**Compounds identified in feces from people with cystic fibrosis**

Stool samples from people with cystic fibrosis were profiled by untargeted liquid chromatography–tandem mass spectrometry, and compounds were named by matching their fragment spectra to reference libraries. Cystic fibrosis is caused by mutations in the CFTR chloride channel. In the gut it often reduces pancreatic enzyme secretion and disturbs bile acid handling, and patients commonly receive antibiotics and pancreatic enzyme supplements, all of which can shape the fecal metabolome.

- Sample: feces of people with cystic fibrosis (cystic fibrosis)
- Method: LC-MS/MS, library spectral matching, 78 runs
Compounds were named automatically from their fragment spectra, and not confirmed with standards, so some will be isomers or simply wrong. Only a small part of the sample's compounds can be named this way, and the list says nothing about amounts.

{"Molecule": "Cholic acid", "Runs found in": "51/78"}
{"Molecule": "Tryptophan", "Runs found in": "51/78"}
{"Molecule": "Glycocholic acid", "Runs found in": "21/78"}
{"Molecule": "Phenylalanine", "Runs found in": "18/78"}
{"Molecule": "12-Ketolithocholic acid", "Runs found in": "13/78"}
{"Molecule": "Lithocholic acid", "Runs found in": "12/78"}
{"Molecule": "Piperine", "Runs found in": "8/78"}
{"Molecule": "Diosgenin", "Runs found in": "7/78"}
{"Molecule": "Indolelactic acid", "Runs found in": "7/78"}
{"Molecule": "Tetrahydroharman-3-carboxylic acid", "Runs found in": "6/78"}
{"Molecule": "Glycoursodeoxycholic acid", "Runs found in": "4/78"}
{"Molecule": "Isosakuranetin", "Runs found in": "4/78"}

Bile acids recur most often, including the primary bile acid cholic acid, its glycine conjugate and the bacterial secondary bile acids lithocholic and 12-ketolithocholic acid. Several names point to diet: piperine from black pepper, the citrus flavanone isosakuranetin, the plant sapogenin diosgenin and the beta-carboline tetrahydroharman-3-carboxylic acid found in cooked and fermented foods. Because names come from spectral matching alone, closely related isomers, such as other steroidal sapogenins or bile acid isomers, cannot be ruled out.